## Drosophila melanogaster Cyp4d1 (Cytochrome P450 4d1) [P33269]

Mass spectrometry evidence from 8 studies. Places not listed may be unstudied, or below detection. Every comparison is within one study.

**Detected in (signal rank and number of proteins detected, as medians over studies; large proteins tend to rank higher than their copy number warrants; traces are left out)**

  larva — rank 960 of 5100 (2 studies, 860 to 1100)
  flight muscle — rank 750 of 2200 (1 study)
  midgut — rank 790 of 1900 (2 studies, 88 to 1500)
  prepupa — rank 1800 of 6900 (1 study)
  whole body — rank 3100 of 4400 (2 studies, 1300 to 4900)

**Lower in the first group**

  POLγ exonuclease-deficient mtDNA mutator vs tamas wild-type control, in fat body of third instar Drosophila melanogaster larvae: 2.7× (n=4)
  P. entomophila infection (16 h) vs uninfected, in dissected guts of adult female Drosophila melanogaster: 1.9× (n=5)